Title: Nuclear envelope protein (NCU06776), Neurospora crassa [Q1K8Z4]

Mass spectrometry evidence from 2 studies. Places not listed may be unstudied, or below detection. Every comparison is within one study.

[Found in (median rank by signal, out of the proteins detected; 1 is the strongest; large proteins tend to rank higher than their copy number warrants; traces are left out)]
  mycelium	rank 1200 of 3600 (1 study)
  conidia	rank 1800 of 3600 (1 study)
  cultured cells	rank 1900 of 3600 (1 study)